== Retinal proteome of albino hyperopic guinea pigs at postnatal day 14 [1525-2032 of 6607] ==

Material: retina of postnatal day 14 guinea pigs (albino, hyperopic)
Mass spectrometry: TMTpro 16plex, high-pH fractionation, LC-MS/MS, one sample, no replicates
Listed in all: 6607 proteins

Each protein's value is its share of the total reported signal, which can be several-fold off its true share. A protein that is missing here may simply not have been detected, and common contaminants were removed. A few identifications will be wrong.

Gene	Protein name	Amount (ppm)
Ptgr2	Uncharacterized protein	180
Rps24	40S ribosomal protein S24	180
CSTF1	WD_REPEATS_REGION domain-containing protein	180
SORD	PKS_ER domain-containing protein	180
TFG	PB1 domain-containing protein	180
RHOA	Uncharacterized protein	180
PHF5A	Uncharacterized protein	180
MTCH1	Uncharacterized protein	180
IVD	Uncharacterized protein	180
AAMDC	Uncharacterized protein	180
GNG13	G protein gamma domain-containing protein	180
SLC25A23	Uncharacterized protein	180
DCPS	Uncharacterized protein	180
NT5C3A	5'-nucleotidase	180
Paip1	MIF4G domain-containing protein	180
Tmed7	GOLD domain-containing protein	180
RPL32	Uncharacterized protein	180
PPP6R3	Protein phosphatase 6 regulatory subunit 3	180
RPL9	Uncharacterized protein	180
AK4	Adenylate kinase 4, mitochondrial	180
RAB6B	Uncharacterized protein	180
FAM50A	Uncharacterized protein	180
QDPR	Uncharacterized protein	180
SBF1	Uncharacterized protein	180
Aox1	Uncharacterized protein	180
PITHD1	PITH domain-containing protein	180
LRRC47	B3_4 domain-containing protein	180
FERMT2	PH domain-containing protein	180
Gnai1	Uncharacterized protein	180
AGFG1	Arf-GAP domain-containing protein	180
AKT2	Non-specific serine/threonine protein kinase	180
Rad50	Zinc-hook domain-containing protein	180
RABL6	Uncharacterized protein	180
CORO1B	Coronin	180
Aldh2	Aldedh domain-containing protein	180
CAMK2B	Protein kinase domain-containing protein	180
APIP	Methylthioribulose-1-phosphate dehydratase	180
ATP6V0C	V-type proton ATPase proteolipid subunit	180
XRCC5	Ku domain-containing protein	180
THUMPD2	THUMP domain-containing protein	180
SHMT2	Serine hydroxymethyltransferase	180
UBFD1	Ubiquitin-like domain-containing protein	180
GABARAPL2	Uncharacterized protein	180
FXR2	Uncharacterized protein	180
PPP1R9B	PDZ domain-containing protein	180
TPPP	Uncharacterized protein	180
PRKAR2B	Uncharacterized protein	180
NMNAT1	Nicotinamide-nucleotide adenylyltransferase	180
Paf1	Uncharacterized protein	180
MYLK	Uncharacterized protein	180
DDX50	Uncharacterized protein	180
SYNCRIP	Uncharacterized protein	180
NAT10	RNA cytidine acetyltransferase	180
Mapre1	Uncharacterized protein	180
RPS27	40S ribosomal protein S27	180
Bbs1	BBS1 domain-containing protein	180
CPSF7	RRM domain-containing protein	180
LMAN2	L-type lectin-like domain-containing protein	180
DCTN4	Uncharacterized protein	180
Pgls	6-phosphogluconolactonase	180
UFD1	Uncharacterized protein	180
STUB1	Uncharacterized protein	180
PPM1A	PPM-type phosphatase domain-containing protein	170
PPM1G	PPM-type phosphatase domain-containing protein	170
RPL15	Ribosomal protein L15	170
BCO2	Uncharacterized protein	170
TRIR	Uncharacterized protein	170
CEND1	Uncharacterized protein	170
KIF3B	Kinesin-like protein	170
PAFAH1B3	SGNH_hydro domain-containing protein	170
MPP5	Protein PALS1	170
A0A286XM35	Cyclic nucleotide gated channel subunit beta 1	170
RSL1D1	Uncharacterized protein	170
GALE	NAD(P)-bd_dom domain-containing protein	170
PACS1	Uncharacterized protein	170
NUCKS1	Uncharacterized protein	170
METAP1	Methionine aminopeptidase	170
ATP8A2	Phospholipid-transporting ATPase	170
AK3	GTP:AMP phosphotransferase AK3, mitochondrial	170
PPP1R8	FHA domain-containing protein	170
SEMA4D	Uncharacterized protein	170
IQSEC1	SEC7 domain-containing protein	170
COX7A2	Uncharacterized protein	170
EIF3E	Eukaryotic translation initiation factor 3 subunit E	170
INPP5F	Inositol polyphosphate-5-phosphatase F	170
ELOC	Skp1_POZ domain-containing protein	170
PCCA	Uncharacterized protein	170
Sec14l2	Uncharacterized protein	170
BCAT1	Branched-chain-amino-acid aminotransferase	170
SAR1A	Uncharacterized protein	170
MBNL2	Uncharacterized protein	170
TPPP3	Uncharacterized protein	170
ARF5	Uncharacterized protein	170
DIP2B	Disco interacting protein 2 homolog B	170
SYAP1	BSD domain-containing protein	170
GOLGA4	GRIP domain-containing protein	170
U2SURP	Uncharacterized protein	170
SBDS	Uncharacterized protein	170
MEMO1	Mediator of cell motility 1	170
ADD2	Aldolase_II domain-containing protein	170
ADNP	Uncharacterized protein	170
LIN7A	Protein lin-7 homolog	170
DDI2	DNA damage inducible 1 homolog 2	170
CNRIP1	Uncharacterized protein	170
Eif5	W2 domain-containing protein	170
RAB3C	RAB3C, member RAS oncogene family	170
RP2	Protein XRP2	170
NDUFS8	Uncharacterized protein	170
XRN2	5'-3' exoribonuclease	170
MBD3	MBD domain-containing protein	170
Ube2v2	UBIQUITIN_CONJUGAT_2 domain-containing protein	170
GOLGA5	Uncharacterized protein	170
SH3GL1	Uncharacterized protein	170
Rabgef1	Uncharacterized protein	170
MYO7A	Myosin VIIA	170
DIS3	Uncharacterized protein	170
GNG2	Guanine nucleotide-binding protein subunit gamma	170
CA13	Alpha-carbonic anhydrase domain-containing protein	170
PDE12	Endo/exonuclease/phosphatase domain-containing protein	170
ATP2B4	Calcium-transporting ATPase	170
EDC4	WD_REPEATS_REGION domain-containing protein	170
KLC2	TPR_REGION domain-containing protein	170
NRDC	Uncharacterized protein	170
ATP6AP1	Uncharacterized protein	170
Dcun1d1	DCN1-like protein	170
DHX8	Uncharacterized protein	170
Tbce	CAP-Gly domain-containing protein	170
Slc25a10	Uncharacterized protein	170
Rpl37	Ribosomal protein L37	170
Acad9	Uncharacterized protein	170
RPS21	40S ribosomal protein S21	170
PLP1	Uncharacterized protein	170
VPS28	Vacuolar protein sorting-associated protein 28 homolog	170
GATAD2A	GATA-type domain-containing protein	170
SLC27A1	Solute carrier family 27 member 1	170
PPP1R21	KLRAQ domain-containing protein	170
MPDZ	Uncharacterized protein	170
CAMK2A	Protein kinase domain-containing protein	170
RDH5	Uncharacterized protein	170
EIF3M	Eukaryotic translation initiation factor 3 subunit M	170
WDR61	WD_REPEATS_REGION domain-containing protein	170
OCP1	F-box protein OCP1	170
MOGS	Mannosyl-oligosaccharide glucosidase	170
ABR	Uncharacterized protein	170
MAP1S	Uncharacterized protein	170
XAB2	Uncharacterized protein	170
Ndufa7	Uncharacterized protein	170
AGK	DAGKc domain-containing protein	170
GOLGA3	Uncharacterized protein	170
RTF1	Plus3 domain-containing protein	170
Rpl14	Ribosomal_L14e domain-containing protein	170
TOMM34	Uncharacterized protein	170
NDRG1	Uncharacterized protein	170
C3	Complement C3	170
COPE	Coatomer subunit epsilon	170
FAM114A2	Uncharacterized protein	160
RBM26	RNA binding motif protein 26	160
TRAPPC8	Uncharacterized protein	160
SRSF10	RRM domain-containing protein	160
LNPEP	Uncharacterized protein	160
MCCC1	Uncharacterized protein	160
AMACR	Uncharacterized protein	160
TBL1XR1	Uncharacterized protein	160
ADPRHL2	ADP-ribosylhydrolase ARH3	160
PYCR3	Uncharacterized protein	160
OCIAD1	OCIA domain-containing protein	160
UBA5	ThiF domain-containing protein	160
ATXN2	Ataxin 2	160
PSMC4	AAA domain-containing protein	160
Tpd52l2	Uncharacterized protein	160
MESD	Uncharacterized protein	160
TH	BH4_AAA_HYDROXYL_2 domain-containing protein	160
UQCRFS1	Cytochrome b-c1 complex subunit Rieske, mitochondrial	160
SGPL1	Uncharacterized protein	160
NIPBL	Nipped-B protein	160
SMARCD2	SWI/SNF related, matrix associated, actin dependent regulator of chromatin, subfamily d, member 2	160
HSD17B10	Uncharacterized protein	160
EML3	WD_REPEATS_REGION domain-containing protein	160
WDR11	Uncharacterized protein	160
RIDA	Uncharacterized protein	160
TXNDC5	Uncharacterized protein	160
POFUT2	Uncharacterized protein	160
PRKAA1	Non-specific serine/threonine protein kinase	160
WRNIP1	AAA domain-containing protein	160
RBM17	G-patch domain-containing protein	160
SEC62	Uncharacterized protein	160
BROX	BRO1 domain-containing protein	160
GKAP1	Uncharacterized protein	160
UBQLN4	Uncharacterized protein	160
MDM1	Mdm1 nuclear protein	160
PTER	Uncharacterized protein	160
CD44	Link domain-containing protein	160
ACYP1	Acylphosphatase	160
Ppfia2	Uncharacterized protein	160
NUP107	Nuclear pore complex protein	160
MINK1	Uncharacterized protein	160
SH3BGRL3	Glutaredoxin domain-containing protein	160
Dhrs7	Uncharacterized protein	160
ITGAV	Integrin_alpha2 domain-containing protein	160
PDE1C	Phosphodiesterase	160
APP	Amyloid-beta A4 protein	160
COX4I2	Uncharacterized protein	160
LLGL1	LLGL domain-containing protein	160
SIRT5	NAD-dependent protein deacylase sirtuin-5, mitochondrial	160
PPP2R2D	Serine/threonine-protein phosphatase 2A 55 kDa regulatory subunit B	160
LGALSL	Galectin	160
TMX1	Thioredoxin domain-containing protein	160
INSR	Tyrosine-protein kinase receptor	160
NAXD	ATP-dependent (S)-NAD(P)H-hydrate dehydratase	160
ANXA4	Annexin	160
LOC100728516	Histone PARylation factor 1	160
MARK2	Non-specific serine/threonine protein kinase	160
CFDP1	Craniofacial development protein 1	160
NDUFA2	NADH dehydrogenase [ubiquinone] 1 alpha subcomplex subunit 2	160
CTPS2	CTP synthase	160
YWHAB	14_3_3 domain-containing protein	160
DKK3	Uncharacterized protein	160
NTM	Uncharacterized protein	160
RPS12	40S ribosomal protein S12	160
FEN1	Flap endonuclease 1	160
ALKBH5	2OG-FeII_Oxy_2 domain-containing protein	160
CCDC88A	Coiled-coil domain containing 88A	160
CAMKV	Protein kinase domain-containing protein	160
ADSL	Adenylosuccinate lyase	160
Hsbp1	Uncharacterized protein	160
Yy1	Uncharacterized protein	160
DRAP1	CBFD_NFYB_HMF domain-containing protein	160
POGZ	Uncharacterized protein	160
LOC100715281	14_3_3 domain-containing protein	160
GABRA1	Uncharacterized protein	160
RBM6	Uncharacterized protein	160
LIG3	DNA ligase	160
ARHGAP35	Uncharacterized protein	160
TXNDC17	DUF953 domain-containing protein	160
TPM3	Uncharacterized protein	160
G6PC2	Glucose-6-phosphatase	150
SEC22B	Uncharacterized protein	150
TMCC2	Uncharacterized protein	150
BRD2	Uncharacterized protein	150
VAT1	PKS_ER domain-containing protein	150
ZC3H4	Zinc finger CCCH-type containing 4	150
Ndufb8	NADH dehydrogenase [ubiquinone] 1 beta subcomplex subunit 8, mitochondrial	150
Mprip	Uncharacterized protein	150
Prkra	Uncharacterized protein	150
ARMC6	Uncharacterized protein	150
MAPK8IP3	Uncharacterized protein	150
PRKACB	Uncharacterized protein	150
FABP4	FABP domain-containing protein	150
NAA25	TPR_REGION domain-containing protein	150
RPL27	60S ribosomal protein L27	150
GLA	Alpha-galactosidase	150
TAGLN2	Transgelin	150
LOC100714659	tRNA_edit domain-containing protein	150
H2AFV	Histone H2A	150
Igbp1	Uncharacterized protein	150
PEPD	AMP_N domain-containing protein	150
SCRN3	Uncharacterized protein	150
PFDN2	Uncharacterized protein	150
RAB2A	Uncharacterized protein	150
PGAM5	Uncharacterized protein	150
DYNLL1	Dynein light chain	150
ALDH4A1	Multifunctional fusion protein	150
ATAD1	AAA domain-containing protein	150
WDR13	Uncharacterized protein	150
ASAH1	Uncharacterized protein	150
Rpl37a	Uncharacterized protein	150
SCAMP1	Secretory carrier-associated membrane protein	150
GYS1	Glycogen [starch] synthase	150
EPHB2	Uncharacterized protein	150
UBE2I	UBIQUITIN_CONJUGAT_2 domain-containing protein	150
Ndufb11	Mitochondrial NADH dehydrogenase [ubiquinone] 1 beta subcomplex subunit 11 isoform 2	150
GMPR2	GMP reductase	150
AKAP8	Uncharacterized protein	150
CZIB	Uncharacterized protein	150
SUGT1	Uncharacterized protein	150
PABPC4	Polyadenylate-binding protein	150
ME1	Malic enzyme	150
SLC27A2	Uncharacterized protein	150
FAM49B	CYFIP related Rac1 interactor B	150
NCDN	Neurochondrin	150
ERLEC1	Uncharacterized protein	150
SMARCA4	Uncharacterized protein	150
RRM1	Ribonucleoside-diphosphate reductase	150
TNC	Uncharacterized protein	150
NPEPL1	CYTOSOL_AP domain-containing protein	150
MFAP1	MFAP1 domain-containing protein	150
ARL1	Uncharacterized protein	150
ETF1	eRF1_1 domain-containing protein	150
WDR37	WD_REPEATS_REGION domain-containing protein	150
COASY	CTP_transf_like domain-containing protein	150
DYNC1LI2	Uncharacterized protein	150
TMOD3	Uncharacterized protein	150
SDR39U1	Uncharacterized protein	150
ACBD3	Uncharacterized protein	150
PRDX5	Peroxiredoxin	150
BPHL	AB hydrolase-1 domain-containing protein	150
Cplx2	Uncharacterized protein	150
SFXN5	Sidoreflexin	150
GMFB	Glia maturation factor	150
WDR82	WD_REPEATS_REGION domain-containing protein	150
GTF3C5	Uncharacterized protein	150
PTP4A1	TYR_PHOSPHATASE_2 domain-containing protein	150
RRAGA	Uncharacterized protein	150
SPTLC1	Aminotran_1_2 domain-containing protein	150
ATG3	Autophagy-related protein 3	150
HMOX2	Uncharacterized protein	150
MAP2K4	Protein kinase domain-containing protein	150
CARNS1	ATP-grasp domain-containing protein	150
CNPY3	DUF3456 domain-containing protein	150
KLC4	TPR_REGION domain-containing protein	150
GOLPH3	Uncharacterized protein	150
TRIM67	Uncharacterized protein	150
Ppp1r2	Uncharacterized protein	150
TRAPPC6B	Uncharacterized protein	150
RCC1	Uncharacterized protein	150
ETFA	ETF domain-containing protein	150
COG7	Uncharacterized protein	150
SURF6	SURF6 domain-containing protein	150
TRAPPC3	Trafficking protein particle complex subunit	150
PIP5K1C	PIPK domain-containing protein	150
CDS2	Phosphatidate cytidylyltransferase	150
Psmd10	ANK_REP_REGION domain-containing protein	150
Tmpo	LEM-like domain-containing protein	150
LOC100727060	UDP-glucuronosyltransferase	150
MFN2	Dynamin-type G domain-containing protein	150
STAU2	Uncharacterized protein	150
GTF3C3	Uncharacterized protein	150
GUCA1A	Uncharacterized protein	150
TPD52	Uncharacterized protein	150
GNAQ	Uncharacterized protein	150
DYNLL2	Dynein light chain	150
GNB2	WD_REPEATS_REGION domain-containing protein	150
TSNAX	Uncharacterized protein	150
TSG101	Uncharacterized protein	150
RELCH	RAB11 binding and LisH domain, coiled-coil and HEAT repeat containing	150
ATXN10	Atx10homo_assoc domain-containing protein	150
NIT1	CN hydrolase domain-containing protein	150
PRMT7	Protein arginine N-methyltransferase	150
NUDT5	Nudix hydrolase domain-containing protein	150
UFC1	Ubiquitin-fold modifier-conjugating enzyme 1	150
RBBP6	RB binding protein 6, ubiquitin ligase	140
TOLLIP	CUE domain-containing protein	140
MTCH2	Uncharacterized protein	140
SAMD11	SAM domain-containing protein	140
NT5E	Uncharacterized protein	140
RPS23	Uncharacterized protein	140
CD47	Ig-like domain-containing protein	140
CRELD2	Uncharacterized protein	140
CAMSAP1	Uncharacterized protein	140
HDAC2	Histone deacetylase	140
A0A286XBQ2	Arginine and glutamate rich 1	140
Ptma	Uncharacterized protein	140
ALDH5A1	Succinate-semialdehyde dehydrogenase	140
RAB5B	Uncharacterized protein	140
ABI1	Uncharacterized protein	140
NAPRT	Nicotinate phosphoribosyltransferase	140
SNX5	Sorting nexin	140
GRIP1	Uncharacterized protein	140
THOC5	Uncharacterized protein	140
RORB	Uncharacterized protein	140
ROGDI	Uncharacterized protein	140
FDPS	Uncharacterized protein	140
SF1	CCHC-type domain-containing protein	140
PSMB4	Proteasome subunit beta	140
ECHS1	Uncharacterized protein	140
Rps7	40S ribosomal protein S7	140
RAB35	RAB35, member RAS oncogene family	140
ABCD3	ABC transporter domain-containing protein	140
GUCA1B	Uncharacterized protein	140
MARCKSL1	MARCKS like 1	140
ZC3H18	C3H1-type domain-containing protein	140
Ilk	Uncharacterized protein	140
Cetn2	Uncharacterized protein	140
CDC42EP4	CRIB domain-containing protein	140
RPS13	Ribosomal_S13_N domain-containing protein	140
KRAS	Uncharacterized protein	140
OPTN	CCHC NOA-type domain-containing protein	140
CUL4B	CULLIN_2 domain-containing protein	140
APLP2	Amyloid beta precursor like protein 2	140
LOC100717598	glutathione transferase	140
MSI2	RRM domain-containing protein	140
STRN	WD_REPEATS_REGION domain-containing protein	140
TXNDC12	Thioredoxin domain-containing protein	140
SPAG7	Sperm-associated antigen 7	140
YKT6	Uncharacterized protein	140
CTCF	CCCTC-binding factor	140
EML2	EMAP like 2	140
CDC73	Uncharacterized protein	140
GNA11	Uncharacterized protein	140
PGRMC2	Cytochrome b5 heme-binding domain-containing protein	140
SNRPD1	Small nuclear ribonucleoprotein Sm D1	140
SIRT2	NAD-dependent protein deacetylase	140
NUP50	RanBD1 domain-containing protein	140
OSBPL2	Oxysterol-binding protein	140
SP4	Uncharacterized protein	140
PICALM	ENTH domain-containing protein	140
DAZAP1	Uncharacterized protein	140
PIGT	Uncharacterized protein	140
CDK5	Protein kinase domain-containing protein	140
CCDC124	Uncharacterized protein	140
NAA10	N-acetyltransferase domain-containing protein	140
LOC100732718	Cytochrome b-c1 complex subunit 6	140
ATL1	GB1/RHD3-type G domain-containing protein	140
PIN1	Peptidyl-prolyl cis-trans isomerase	140
SPON1	Uncharacterized protein	140
KPNA3	Importin subunit alpha	140
Dnajb6	J domain-containing protein	140
RBM15	Uncharacterized protein	140
ARPC5	Actin-related protein 2/3 complex subunit 5	140
COX6C	COX6C domain-containing protein	140
HMGB3	Uncharacterized protein	140
Rab4b	Uncharacterized protein	140
DNAJC9	J domain-containing protein	140
ALG5	Glyco_trans_2-like domain-containing protein	140
DYRK1A	Protein kinase domain-containing protein	140
GTPBP1	Tr-type G domain-containing protein	140
AKAP8L	Uncharacterized protein	140
ECHDC3	Uncharacterized protein	140
ACTL6A	Uncharacterized protein	140
ABCC1	Uncharacterized protein	140
STT3B	Uncharacterized protein	140
SRC	Tyrosine-protein kinase	140
PDE1B	Phosphodiesterase	140
ATP5F1E	Uncharacterized protein	140
ARHGEF12	Uncharacterized protein	140
Ndufs4	Uncharacterized protein	140
WTAP	Uncharacterized protein	140
PDCD6	Uncharacterized protein	140
EIF3F	MPN domain-containing protein	140
ELOA	Uncharacterized protein	140
Opn1mw	G_PROTEIN_RECEP_F1_2 domain-containing protein	140
DNMT3A	Uncharacterized protein	140
H0VG16	receptor protein-tyrosine kinase	140
Snrpd3	Small nuclear ribonucleoprotein Sm D3	140
TTC1	TPR_REGION domain-containing protein	140
LOC100729928	Uncharacterized protein	140
SEC24A	Uncharacterized protein	140
RPS28	Uncharacterized protein	140
CCDC93	KOG2701 domain-containing protein	140
CAP2	Adenylyl cyclase-associated protein	140
MTPN	ANK_REP_REGION domain-containing protein	140
RAB28	Uncharacterized protein	130
TYW5	JmjC domain-containing protein	130
YTHDC1	YTH domain-containing protein	130
NEU1	Sialidase domain-containing protein	130
NUB1	Negative regulator of ubiquitin like proteins 1	130
SRPK2	Protein kinase domain-containing protein	130
KIAA1143	DUF4604 domain-containing protein	130
PCBP4	Uncharacterized protein	130
CDS1	Phosphatidate cytidylyltransferase	130
METAP2	Methionine aminopeptidase 2	130
SETD7	Histone-lysine N-methyltransferase SETD7	130
KBTBD11	BTB domain-containing protein	130
Rpl27a	Ribosomal_L18e/L15P domain-containing protein	130
DNAJC3	Uncharacterized protein	130
SLC4A1AP	FHA domain-containing protein	130
MCTS1	Malignant T-cell-amplified sequence	130
XRCC4	Uncharacterized protein	130
BUD31	Uncharacterized protein	130
CCDC177	Uncharacterized protein	130
Slc8a1	J domain-containing protein	130
ADSS	Adenylosuccinate synthetase isozyme 2	130
ARL8B	Uncharacterized protein	130
RPS6KA5	Ribosomal protein S6 kinase	130
KIF3A	Kinesin-like protein	130
BRSK1	Uncharacterized protein	130
VPS26A	VPS26, retromer complex component A	130
LZIC	ICAT domain-containing protein	130
TMEM201	Uncharacterized protein	130
RDH14	Uncharacterized protein	130
HOMER1	WH1 domain-containing protein	130
INPP4B	Uncharacterized protein	130
TRAPPC11	Uncharacterized protein	130
TACC1	TACC_C domain-containing protein	130
PHC2	Polyhomeotic homolog 2	130
Stat5b	Signal transducer and activator of transcription	130
VPS36	GLUE N-terminal domain-containing protein	130
SLMAP	FHA domain-containing protein	130
SNX12	PX domain-containing protein	130
CGGBP1	Uncharacterized protein	130
EEFSEC	Tr-type G domain-containing protein	130
DDX39A	Uncharacterized protein	130
CHMP2A	Uncharacterized protein	130
IRF2BPL	IRF-2BP1_2 domain-containing protein	130
Cryaa	AlphaA-crystallin	130
NCOR1	Nuclear receptor corepressor 1	130
RHPN2	Uncharacterized protein	130
PIK3R1	Uncharacterized protein	130
RPRD2	CID domain-containing protein	130
TMEM43	Uncharacterized protein	130
GDAP1	Uncharacterized protein	130
DMD	Uncharacterized protein	130
PRDX4	Thioredoxin domain-containing protein	130
HPX	Hemopexin	130
RDH11	Uncharacterized protein	130
SMYD5	SET domain-containing protein	130
EML1	Uncharacterized protein	130
HSDL2	SCP2 domain-containing protein	130
PELO	Protein pelota homolog	130
PUDP	Uncharacterized protein	130
GCLC	Glutamate-cysteine ligase catalytic subunit	130
LYPLA1	Abhydrolase_2 domain-containing protein	130
STXBP2	Uncharacterized protein	130
PDXDC1	Uncharacterized protein	130
CDKN1B	Uncharacterized protein	130
UBQLN1	Uncharacterized protein	130
MSH3	DNA_MISMATCH_REPAIR_2 domain-containing protein	130
C2CD5	C2 domain-containing protein	130